Title: Dolichyl-diphosphooligosaccharide--protein glycosyltransferase subunit 1 (RPN1) in Macaca fascicularis

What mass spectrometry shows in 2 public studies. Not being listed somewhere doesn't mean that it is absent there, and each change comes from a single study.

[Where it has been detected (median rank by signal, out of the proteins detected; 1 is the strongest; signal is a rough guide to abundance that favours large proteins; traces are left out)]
- cerebral cortex [rank 830 of 5300 (1 study)]
- spinal cord [rank 1100 of 5200 (1 study)]

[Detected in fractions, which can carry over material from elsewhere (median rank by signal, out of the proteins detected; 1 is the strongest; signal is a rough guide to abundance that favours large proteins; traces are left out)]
- cerebral cortex, synaptosomes [rank 980 of 7900 (1 study)]